mcs4 Response regulator mcs4, Schizosaccharomyces pombe

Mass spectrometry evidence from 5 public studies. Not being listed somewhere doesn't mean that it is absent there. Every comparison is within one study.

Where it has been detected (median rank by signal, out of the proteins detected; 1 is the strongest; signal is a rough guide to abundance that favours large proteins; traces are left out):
- cultured cells; #1700 of 3600 (1 study)

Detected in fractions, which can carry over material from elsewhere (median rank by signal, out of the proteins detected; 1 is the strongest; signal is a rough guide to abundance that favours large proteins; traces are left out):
- cultured cells, culture medium; #540 of 2800 (1 study)

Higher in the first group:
- phosphate-free medium for 8 h vs before starvation — Schizosaccharomyces pombe whole-cell lysates — 1.4-fold
- phosphate-free medium for 12 h vs before starvation — Schizosaccharomyces pombe whole-cell lysates — 1.5-fold
- phosphate-free medium for 24 h vs before starvation — Schizosaccharomyces pombe whole-cell lysates — 1.5-fold

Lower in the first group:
- thiamine (3 h, slp1 repression) vs no thiamine (3 h) — fission yeast p41-nmt1:slp1 cells grown in EMM — 1.5-fold (n=4)
- phosphate starvation for 12 h vs phosphate-replete medium — culture medium of Schizosaccharomyces pombe cells grown in defined synthetic medium for 12 h — 1.6-fold (n=3)

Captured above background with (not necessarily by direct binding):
- Epe1-GFP pull-down vs untagged control — anti-GFP pull-downs from Schizosaccharomyces pombe cells — quantified only in Epe1-GFP (n=3)